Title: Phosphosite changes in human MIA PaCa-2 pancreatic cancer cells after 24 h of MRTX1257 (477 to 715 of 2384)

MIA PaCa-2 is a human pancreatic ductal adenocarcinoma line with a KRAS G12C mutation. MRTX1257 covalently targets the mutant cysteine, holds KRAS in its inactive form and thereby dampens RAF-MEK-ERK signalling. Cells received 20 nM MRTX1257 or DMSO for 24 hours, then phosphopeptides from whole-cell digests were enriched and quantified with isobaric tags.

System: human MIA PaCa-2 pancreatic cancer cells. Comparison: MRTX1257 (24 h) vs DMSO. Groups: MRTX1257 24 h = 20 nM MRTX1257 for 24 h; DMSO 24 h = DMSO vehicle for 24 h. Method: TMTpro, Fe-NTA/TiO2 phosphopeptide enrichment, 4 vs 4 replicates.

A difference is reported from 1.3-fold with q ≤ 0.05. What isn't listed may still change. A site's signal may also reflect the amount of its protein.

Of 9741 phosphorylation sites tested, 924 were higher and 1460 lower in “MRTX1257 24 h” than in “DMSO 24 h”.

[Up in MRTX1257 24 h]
gene	site	accession	name	fold_change	consistent_replicates	q
RBMX2	S121	Q9Y388	RNA-binding motif protein, X-linked 2	1.9-fold	4/4	0.005
CBY2	S216	Q8NA61	Protein chibby homolog 2	1.9-fold	4/4	0.0004
TRA2A	T88	Q13595	Transformer-2 protein homolog alpha	1.9-fold	4/4	0.0009
PPIG	S397	Q13427	Peptidyl-prolyl cis-trans isomerase G	1.9-fold	4/4	0.008
SRRM2	S1620	Q9UQ35	Serine/arginine repetitive matrix protein 2	1.9-fold	4/4	0.006
MARCKSL1	T148	P49006	MARCKS-related protein	1.9-fold	4/4	0.001
AMPD2	S22	Q01433	AMP deaminase 2	1.9-fold	4/4	0.002
TRA2B	S99	P62995	Transformer-2 protein homolog beta	1.9-fold	4/4	0.001
SH3BP4	S246	Q9P0V3	SH3 domain-binding protein 4	1.9-fold	4/4	0.009
XRCC1	T453	P18887	DNA repair protein XRCC1	1.9-fold	4/4	0.002
DHX16	S348	O60231	Pre-mRNA-splicing factor ATP-dependent RNA helicase DHX16	1.9-fold	4/4	0.008
SNX2	S117	O60749	Sorting nexin-2	1.9-fold	4/4	0.005
COPS3	S410	Q9UNS2	COP9 signalosome complex subunit 3	1.9-fold	4/4	0.02
YWHAG	T70	P61981	14-3-3 protein gamma	1.9-fold	4/4	0.002
LEO1	S212	Q8WVC0	RNA polymerase-associated protein LEO1	1.9-fold	4/4	0.003
VIM	S325	P08670	Vimentin	1.9-fold	4/4	0.004
UTP14A	S14	Q9BVJ6	U3 small nucleolar RNA-associated protein 14 homolog A	1.9-fold	4/4	0.01
AIFM1	S118	O95831	Apoptosis-inducing factor 1, mitochondrial	1.9-fold	4/4	0.004
HNRNPA3	S350	P51991	Heterogeneous nuclear ribonucleoprotein A3	1.9-fold	4/4	0.02
CHCHD3	S50	Q9NX63	MICOS complex subunit MIC19	1.9-fold	4/4	0.01
SRRM2	S746	Q9UQ35	Serine/arginine repetitive matrix protein 2	1.9-fold	4/4	0.02
HDGF	S102	P51858	Hepatoma-derived growth factor	1.9-fold	4/4	0.02
MCM2	T158	P49736	DNA replication licensing factor MCM2	1.9-fold	4/4	0.003
SRSF6	S265	Q13247	Serine/arginine-rich splicing factor 6	1.9-fold	4/4	0.005
ATRX	S788	P46100	Transcriptional regulator ATRX	1.9-fold	4/4	0.001
CNBP	S49	P62633	CCHC-type zinc finger nucleic acid binding protein	1.9-fold	4/4	0.01
RALGPS2	S296	Q86X27	Ras-specific guanine nucleotide-releasing factor RalGPS2	1.8-fold	4/4	0.004
PAPOLA	S553	P51003	Poly(A) polymerase alpha	1.8-fold	4/4	0.004
MICAL1	S810	Q8TDZ2	[F-actin]-monooxygenase MICAL1	1.8-fold	4/4	0.03
MEPCE	T291	Q7L2J0	7SK snRNA methylphosphate capping enzyme	1.8-fold	4/4	0.02
PTMS	S5	P20962	Parathymosin	1.8-fold	4/4	0.002
NCOR1	S158	O75376	Nuclear receptor corepressor 1	1.8-fold	4/4	0.0006
PURB	S6	Q96QR8	Transcriptional regulator protein Pur-beta	1.8-fold	4/4	0.003
EPS8L2	S459	Q9H6S3	Epidermal growth factor receptor kinase substrate 8-like protein 2	1.8-fold	4/4	0.008
FAM169A	S350	Q9Y6X4	Soluble lamin-associated protein of 75 kDa	1.8-fold	4/4	0.002
IGF2BP3	T249	O00425	Insulin-like growth factor 2 mRNA-binding protein 3	1.8-fold	4/4	0.004
DDX23	T25	Q9BUQ8	Probable ATP-dependent RNA helicase DDX23	1.8-fold	4/4	0.01
SETD1A	S464	O15047	Histone-lysine N-methyltransferase SETD1A	1.8-fold	4/4	0.002
RPL29	S158	P47914	Large ribosomal subunit protein eL29	1.8-fold	4/4	0.01
PRP4K	S294	Q13523	Serine/threonine-protein kinase PRP4 homolog	1.8-fold	4/4	0.003
ACIN1	S400	Q9UKV3	Apoptotic chromatin condensation inducer in the nucleus	1.8-fold	4/4	0.001
PLEKHA2	S184	Q9HB19	Pleckstrin homology domain-containing family A member 2	1.8-fold	4/4	0.04
THOC2	S1364	Q8NI27	THO complex subunit 2	1.8-fold	4/4	0.02
ZC3H13	S318	Q5T200	Zinc finger CCCH domain-containing protein 13	1.8-fold	4/4	0.007
ARHGAP35	Y1105	Q9NRY4	Rho GTPase-activating protein 35	1.8-fold	4/4	0.005
USP33	S377	Q8TEY7	Ubiquitin carboxyl-terminal hydrolase 33	1.8-fold	4/4	0.002
PNN	S66	Q9H307	Pinin	1.8-fold	4/4	0.005
HMGN1	S86	P05114	Non-histone chromosomal protein HMG-14	1.8-fold	4/4	0.002
RTEL1	S806	Q9NZ71	Regulator of telomere elongation helicase 1	1.8-fold	4/4	0.007
HTATSF1	S600	O43719	17S U2 SnRNP complex component HTATSF1	1.8-fold	4/4	0.006
MCM6	S762	Q14566	DNA replication licensing factor MCM6	1.8-fold	4/4	0.004
SAMHD1	T21	Q9Y3Z3	Deoxynucleoside triphosphate triphosphohydrolase SAMHD1	1.8-fold	4/4	0.001
MDC1	S1086	Q14676	Mediator of DNA damage checkpoint protein 1	1.8-fold	4/4	0.007
ZC3H8	S165	Q8N5P1	Zinc finger CCCH domain-containing protein 8	1.8-fold	4/4	0.002
TRAFD1	S278	O14545	TRAF-type zinc finger domain-containing protein 1	1.8-fold	4/4	0.005
PHRF1	S1034	Q9P1Y6	PHD and RING finger domain-containing protein 1	1.8-fold	4/4	0.005
SQSTM1	T269	Q13501	Sequestosome-1	1.8-fold	4/4	0.002
PRP4K	S292	Q13523	Serine/threonine-protein kinase PRP4 homolog	1.8-fold	4/4	0.01
PRPF40A	S938	O75400	Pre-mRNA-processing factor 40 homolog A	1.8-fold	4/4	0.004
GPATCH8	S738	Q9UKJ3	G patch domain-containing protein 8	1.8-fold	4/4	0.02
AHNAK	S212	Q09666	Neuroblast differentiation-associated protein AHNAK	1.8-fold	4/4	0.003
SAMHD1	S18	Q9Y3Z3	Deoxynucleoside triphosphate triphosphohydrolase SAMHD1	1.8-fold	4/4	0.0004
SSRP1	S668	Q08945	FACT complex subunit SSRP1	1.8-fold	4/4	0.007
RBM15	S724	Q96T37	RNA-binding protein 15	1.8-fold	4/4	0.01
CDK13	S397	Q14004	Cyclin-dependent kinase 13	1.8-fold	4/4	0.008
PHF6	S199	Q8IWS0	PHD finger protein 6	1.8-fold	4/4	0.006
LEO1	S162	Q8WVC0	RNA polymerase-associated protein LEO1	1.8-fold	4/4	0.009
PHIP	S1283	Q8WWQ0	PH-interacting protein	1.8-fold	4/4	0.02
ENAH	T464	Q8N8S7	Protein enabled homolog	1.8-fold	4/4	0.04
SRRM2	S1869	Q9UQ35	Serine/arginine repetitive matrix protein 2	1.8-fold	4/4	0.008
PPP6R3	S651	Q5H9R7	Serine/threonine-protein phosphatase 6 regulatory subunit 3	1.8-fold	4/4	0.005
SRSF1	S205	Q07955	Serine/arginine-rich splicing factor 1	1.8-fold	4/4	0.001
SRRM2	S353	Q9UQ35	Serine/arginine repetitive matrix protein 2	1.8-fold	4/4	0.01
RBM7	S136	Q9Y580	RNA-binding protein 7	1.7-fold	4/4	0.003
HECTD1	S1571	Q9ULT8	E3 ubiquitin-protein ligase HECTD1	1.7-fold	4/4	0.0008
TJP3	S112	O95049	Tight junction protein ZO-3	1.7-fold	4/4	0.02
SPIN3	S43	Q5JUX0	Spindlin-3	1.7-fold	4/4	0.01
LIMA1	S230	Q9UHB6	LIM domain and actin-binding protein 1	1.7-fold	4/4	0.003
BCLAF3	S17	A2AJT9	BCLAF1 and THRAP3 family member 3	1.7-fold	4/4	0.01
RBBP6	S1644	Q7Z6E9	E3 ubiquitin-protein ligase RBBP6	1.7-fold	4/4	0.003
YTHDC1	S308	Q96MU7	YTH domain-containing protein 1	1.7-fold	4/4	0.005
PHRF1	S1165	Q9P1Y6	PHD and RING finger domain-containing protein 1	1.7-fold	4/4	0.009
YWHAG	S71	P61981	14-3-3 protein gamma	1.7-fold	4/4	0.001
SRSF5	S250	Q13243	Serine/arginine-rich splicing factor 5	1.7-fold	4/4	0.003
DOP1B	S650	Q9Y3R5	Protein DOP1B	1.7-fold	4/4	0.005
MT1X	S58	P80297	Metallothionein-1X	1.7-fold	4/4	0.03
RBM10	S736	P98175	RNA-binding protein 10	1.7-fold	4/4	0.004
BCKDHA	S47	P12694	2-oxoisovalerate dehydrogenase subunit alpha, mitochondrial	1.7-fold	4/4	0.02
NASP	S244	P49321	Nuclear autoantigenic sperm protein	1.7-fold	4/4	0.005
ARHGEF37	S15	A1IGU5	Rho guanine nucleotide exchange factor 37	1.7-fold	4/4	0.008
ARHGEF6	S684	Q15052	Rho guanine nucleotide exchange factor 6	1.7-fold	4/4	0.001
BIRC6	S2221	Q9NR09	Dual E2 ubiquitin-conjugating enzyme/E3 ubiquitin-protein ligase BIRC6	1.7-fold	4/4	0.04
ZC3H13	S1240	Q5T200	Zinc finger CCCH domain-containing protein 13	1.7-fold	4/4	0.01
BUD13	S391	Q9BRD0	BUD13 homolog	1.7-fold	4/4	0.004
SPAG9	S203	O60271	C-Jun-amino-terminal kinase-interacting protein 4	1.7-fold	4/4	0.002
RALGPS2	T361	Q86X27	Ras-specific guanine nucleotide-releasing factor RalGPS2	1.7-fold	4/4	0.006
VIM	T327	P08670	Vimentin	1.7-fold	4/4	0.008
EHBP1	S436	Q8NDI1	EH domain-binding protein 1	1.7-fold	4/4	0.01
KIAA1217	S361	Q5T5P2	Sickle tail protein homolog	1.7-fold	4/4	0.001
HTATSF1	S616	O43719	17S U2 SnRNP complex component HTATSF1	1.7-fold	4/4	0.002
DNAJB2	S311	P25686	DnaJ homolog subfamily B member 2	1.7-fold	4/4	0.002
SCAF11	S533	Q99590	Protein SCAF11	1.7-fold	4/4	0.008
FNBP4	S499	Q8N3X1	Formin-binding protein 4	1.7-fold	4/4	0.0008
SSBP3	S355	Q9BWW4	Single-stranded DNA-binding protein 3	1.7-fold	4/4	0.0008
AHNAK2	S281	Q8IVF2	Protein AHNAK2	1.7-fold	4/4	0.004
RERE	S656	Q9P2R6	Arginine-glutamic acid dipeptide repeats protein	1.7-fold	4/4	0.03
HTATSF1	S529	O43719	17S U2 SnRNP complex component HTATSF1	1.7-fold	4/4	0.001
EIF5B	S107	O60841	Eukaryotic translation initiation factor 5B	1.7-fold	4/4	0.003
TBCB	Y114	Q99426	Tubulin-folding cofactor B	1.7-fold	4/4	0.002
PRKDC	S3021	P78527	DNA-dependent protein kinase catalytic subunit	1.7-fold	4/4	0.04
PGRMC2	S104	O15173	Membrane-associated progesterone receptor component 2	1.7-fold	4/4	0.02
ZCCHC8	T496	Q6NZY4	Zinc finger CCHC domain-containing protein 8	1.7-fold	4/4	0.0009
ACACA	S1259	Q13085	Acetyl-CoA carboxylase 1	1.7-fold	4/4	0.001
ARHGAP35	S975	Q9NRY4	Rho GTPase-activating protein 35	1.7-fold	4/4	0.003
OGT	S1045	O15294	UDP-N-acetylglucosamine--peptide N-acetylglucosaminyltransferase 110 kDa subunit	1.7-fold	4/4	0.01
IRS1	S794	P35568	Insulin receptor substrate 1	1.7-fold	4/4	0.01
ARID4A	S716	P29374	AT-rich interactive domain-containing protein 4A	1.7-fold	4/4	0.01
CDK12	S332	Q9NYV4	Cyclin-dependent kinase 12	1.7-fold	4/4	0.002
HSPB1	S176	P04792	Heat shock protein beta-1	1.7-fold	4/4	0.009

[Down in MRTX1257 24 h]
symbol	site	accession	protein	fold_change	consistent_replicates	q
ORC1	S287	Q13415	Origin recognition complex subunit 1	2.1-fold	4/4	0.0007
CLSPN	S810	Q9HAW4	Claspin	2.1-fold	4/4	0.002
SMARCC1	T398	Q92922	SWI/SNF complex subunit SMARCC1	2.1-fold	4/4	0.001
RBM27	T888	Q9P2N5	RNA-binding protein 27	2.1-fold	4/4	0.001
CDCA2	S98	Q69YH5	Cell division cycle-associated protein 2	2.1-fold	4/4	0.001
FXR1	T597	P51114	RNA-binding protein FXR1	2.1-fold	4/4	0.002
SMARCA5	S116	O60264	SWI/SNF-related matrix-associated actin-dependent regulator of chromatin subfamily A member 5	2.1-fold	4/4	0.0005
RSL1D1	T340	O76021	Ribosomal L1 domain-containing protein 1	2.1-fold	4/4	0.0006
NOLC1	T607	Q14978	Nucleolar and coiled-body phosphoprotein 1	2.1-fold	4/4	0.003
ASPM	S367	Q8IZT6	Abnormal spindle-like microcephaly-associated protein	2.1-fold	4/4	0.002
CEP170	S1198	Q5SW79	Centrosomal protein of 170 kDa	2.1-fold	4/4	0.001
MKI67	T1503	P46013	Proliferation marker protein Ki-67	2.1-fold	4/4	0.001
WIZ	S996	O95785	Protein Wiz	2.1-fold	4/4	0.0007
NOL8	S660	Q76FK4	Nucleolar protein 8	2.1-fold	4/4	0.0005
NHSL1	S470	Q5SYE7	NHS-like protein 1	2.1-fold	4/4	0.001
MCMBP	T160	Q9BTE3	Mini-chromosome maintenance complex-binding protein	2.1-fold	4/4	0.0007
TTK	S821	P33981	Dual specificity protein kinase TTK	2.1-fold	4/4	0.003
MKI67	T1315	P46013	Proliferation marker protein Ki-67	2.1-fold	4/4	0.003
MGA	S924	Q8IWI9	MAX gene-associated protein	2.1-fold	4/4	0.002
ATXN2L	S391	Q8WWM7	Ataxin-2-like protein	2.1-fold	4/4	0.001
INCENP	S263	Q9NQS7	Inner centromere protein	2.1-fold	4/4	0.0004
SETD2	T1872	Q9BYW2	Histone-lysine N-methyltransferase SETD2	2.1-fold	4/4	0.0008
ILKAP	T81	Q9H0C8	Integrin-linked kinase-associated serine/threonine phosphatase 2C	2.1-fold	4/4	0.008
DKC1	S21	O60832	H/ACA ribonucleoprotein complex subunit DKC1	2.1-fold	4/4	0.001
HELLS	S503	Q9NRZ9	Lymphoid-specific helicase	2.1-fold	4/4	0.001
PRC1	T481	O43663	Protein regulator of cytokinesis 1	2.1-fold	4/4	0.002
RRP1	T412	P56182	Ribosomal RNA processing protein 1 homolog A	2.1-fold	4/4	0.01
MAP7D1	S460	Q3KQU3	MAP7 domain-containing protein 1	2.1-fold	4/4	0.003
ERBIN	S857	Q96RT1	Erbin	2.1-fold	4/4	0.002
THRAP3	T874	Q9Y2W1	Thyroid hormone receptor-associated protein 3	2.1-fold	4/4	0.001
MKI67	T2305	P46013	Proliferation marker protein Ki-67	2.1-fold	4/4	0.002
CENPF	S2922	P49454	Centromere protein F	2.1-fold	4/4	0.001
FOXM1	S481	Q08050	Forkhead box protein M1	2.1-fold	4/4	0.002
TCOF1	T914	Q13428	Treacle protein	2.1-fold	4/4	0.001
CPAP	S759	Q9HC77	Centrosomal P4.1-associated protein	2.1-fold	4/4	0.001
NUP98	T546	P52948	Nuclear pore complex protein Nup98-Nup96	2.1-fold	4/4	0.0006
UCK2	S254	Q9BZX2	Uridine-cytidine kinase 2	2.1-fold	4/4	0.02
NACC1	S188	Q96RE7	Nucleus accumbens-associated protein 1	2.1-fold	4/4	0.001
SCML2	S267	Q9UQR0	Sex comb on midleg-like protein 2	2.1-fold	4/4	0.005
MAP4	S696	P27816	Microtubule-associated protein 4	2.1-fold	4/4	0.0006
RAI1	S1338	Q7Z5J4	Retinoic acid-induced protein 1	2.1-fold	4/4	0.0006
CAP1	S34	Q01518	Adenylyl cyclase-associated protein 1	2.1-fold	4/4	0.004
TOP2B	S1424	Q02880	DNA topoisomerase 2-beta	2.1-fold	4/4	0.003
SCAF1	T849	Q9H7N4	Splicing factor, arginine/serine-rich 19	2.1-fold	4/4	0.001
ILF3	S762	Q12906	Interleukin enhancer-binding factor 3	2.1-fold	4/4	0.003
LIG1	S51	P18858	DNA ligase 1	2.1-fold	4/4	0.001
ADAR	S825	P55265	Double-stranded RNA-specific adenosine deaminase	2.1-fold	4/4	0.002
PRCC	S212	Q92733	Proline-rich protein PRCC	2.1-fold	4/4	0.0005
PI4KB	T263	Q9UBF8	Phosphatidylinositol 4-kinase beta	2.1-fold	4/4	0.001
XRCC1	S241	P18887	DNA repair protein XRCC1	2.1-fold	4/4	0.0007
MFF	T115	Q9GZY8	Mitochondrial fission factor	2.1-fold	4/4	0.002
EDC4	T693	Q6P2E9	Enhancer of mRNA-decapping protein 4	2.1-fold	4/4	0.003
BRD7	S289	Q9NPI1	Bromodomain-containing protein 7	2.1-fold	4/4	0.001
LMNA	T409	P02545	Prelamin-A/C	2.1-fold	4/4	0.003
ANLN	S449	Q9NQW6	Anillin	2.1-fold	4/4	0.007
MKI67	S2528	P46013	Proliferation marker protein Ki-67	2.1-fold	4/4	0.006
KPNA2	S62	P52292	Importin subunit alpha-1	2-fold	4/4	0.0006
SPDL1	S515	Q96EA4	Protein Spindly	2-fold	4/4	0.001
NOLC1	T597	Q14978	Nucleolar and coiled-body phosphoprotein 1	2-fold	4/4	0.001
CSNK1A1	T321	P48729	Casein kinase I isoform alpha	2-fold	4/4	0.0005
RSL1D1	T415	O76021	Ribosomal L1 domain-containing protein 1	2-fold	4/4	0.001
RBL1	T369	P28749	Retinoblastoma-like protein 1	2-fold	4/4	0.001
DICER1	S1160	Q9UPY3	Endoribonuclease Dicer	2-fold	4/4	0.001
STMN1	S38	P16949	Stathmin	2-fold	4/4	0.0007
USP1	S313	O94782	Ubiquitin carboxyl-terminal hydrolase 1	2-fold	4/4	0.0009
CHAF1A	T865	Q13111	Chromatin assembly factor 1 subunit A	2-fold	4/4	0.0007
ASPM	T622	Q8IZT6	Abnormal spindle-like microcephaly-associated protein	2-fold	4/4	0.002
ARHGAP29	S913	Q52LW3	Rho GTPase-activating protein 29	2-fold	4/4	0.003
CEP170	S1260	Q5SW79	Centrosomal protein of 170 kDa	2-fold	4/4	0.0008
TMPO	S351	P42166	Lamina-associated polypeptide 2, isoform alpha	2-fold	4/4	0.0005
CDCA2	S710	Q69YH5	Cell division cycle-associated protein 2	2-fold	4/4	0.001
NUFIP2	T219	Q7Z417	FMR1-interacting protein NUFIP2	2-fold	4/4	0.002
SPEN	T2421	Q96T58	Msx2-interacting protein	2-fold	4/4	0.0004
GAS2L3	S431	Q86XJ1	GAS2-like protein 3	2-fold	4/4	0.01
TCOF1	S381	Q13428	Treacle protein	2-fold	4/4	0.0007
NOB1	S201	Q9ULX3	RNA-binding protein NOB1	2-fold	4/4	0.002
DOT1L	S775	Q8TEK3	Histone-lysine N-methyltransferase, H3 lysine-79 specific	2-fold	4/4	0.001
PTPN1	S386	P18031	Tyrosine-protein phosphatase non-receptor type 1	2-fold	4/4	0.01
PHIP	T1480	Q8WWQ0	PH-interacting protein	2-fold	4/4	0.0007
NCAPH	S81	Q15003	Condensin complex subunit 2	2-fold	4/4	0.006
RIF1	T2242	Q5UIP0	Telomere-associated protein RIF1	2-fold	4/4	0.04
GRIPAP1	S655	Q4V328	GRIP1-associated protein 1	2-fold	4/4	0.01
WASHC2C	S1114	Q9Y4E1	WASH complex subunit 2C	2-fold	4/4	0.006
UBAP1	S146	Q9NZ09	Ubiquitin-associated protein 1	2-fold	4/4	0.0008
RIF1	S2144	Q5UIP0	Telomere-associated protein RIF1	2-fold	4/4	0.0005
ASXL2	S562	Q76L83	Putative Polycomb group protein ASXL2	2-fold	4/4	0.001
CENPF	T154	P49454	Centromere protein F	2-fold	4/4	0.001
FOXM1	S522	Q08050	Forkhead box protein M1	2-fold	4/4	0.001
DDX10	S7	Q13206	Probable ATP-dependent RNA helicase DDX10	2-fold	4/4	0.0006
PHIP	S911	Q8WWQ0	PH-interacting protein	2-fold	4/4	0.001
NBN	S432	O60934	Nibrin	2-fold	4/4	0.0009
MKI67	T761	P46013	Proliferation marker protein Ki-67	2-fold	4/4	0.005
ATAD2	S327	Q6PL18	ATPase family AAA domain-containing protein 2	2-fold	4/4	0.001
SLAIN2	S81	Q9P270	SLAIN motif-containing protein 2	2-fold	4/4	0.001
TOP2B	S1550	Q02880	DNA topoisomerase 2-beta	2-fold	4/4	0.005
SURF6	T229	O75683	Surfeit locus protein 6	2-fold	4/4	0.002
DLGAP5	S777	Q15398	Disks large-associated protein 5	2-fold	4/4	0.003
RSF1	S397	Q96T23	Remodeling and spacing factor 1	2-fold	4/4	0.001
ERRFI1	S249	Q9UJM3	ERBB receptor feedback inhibitor 1	2-fold	4/4	0.003
CALD1	S789	Q05682	Caldesmon	2-fold	4/4	0.0008
BCL2L13	S420	Q9BXK5	Bcl-2-like protein 13	2-fold	4/4	0.005
GTSE1	S594	Q9NYZ3	G2 and S phase-expressed protein 1	2-fold	4/4	0.001
HMGXB4	S497	Q9UGU5	HMG domain-containing protein 4	2-fold	4/4	0.0005
DNMT1	S127	P26358	DNA (cytosine-5)-methyltransferase 1	2-fold	4/4	0.006
AKIRIN2	S21	Q53H80	Akirin-2	2-fold	4/4	0.0008
GTSE1	S496	Q9NYZ3	G2 and S phase-expressed protein 1	2-fold	4/4	0.0009
ZMYND8	S12	Q9ULU4	MYND-type zinc finger-containing chromatin reader ZMYND8	2-fold	4/4	0.0006
USP8	S434	P40818	Ubiquitin carboxyl-terminal hydrolase 8	2-fold	4/4	0.001
CDT1	T29	Q9H211	DNA replication factor Cdt1	2-fold	4/4	0.0007
RAI1	T1136	Q7Z5J4	Retinoic acid-induced protein 1	2-fold	4/4	0.003
MICAL3	S1704	Q7RTP6	[F-actin]-monooxygenase MICAL3	2-fold	4/4	0.0005
COIL	T303	P38432	Coilin	2-fold	4/4	0.003
NFIC	S277	P08651	Nuclear factor 1 C-type	2-fold	4/4	0.001
RBL1	S988	P28749	Retinoblastoma-like protein 1	2-fold	4/4	0.001
SETD2	T2101	Q9BYW2	Histone-lysine N-methyltransferase SETD2	2-fold	4/4	0.0007
ZFAND3	T112	Q9H8U3	AN1-type zinc finger protein 3	2-fold	4/4	0.001
BTRC	S127	Q9Y297	F-box/WD repeat-containing protein 1A	2-fold	4/4	0.003
IMUP	S29	Q9GZP8	Immortalization up-regulated protein	2-fold	4/4	0.01
RNF168	S134	Q8IYW5	E3 ubiquitin-protein ligase RNF168	2-fold	4/4	0.002
GPRIN1	S73	Q7Z2K8	G protein-regulated inducer of neurite outgrowth 1	2-fold	4/4	0.006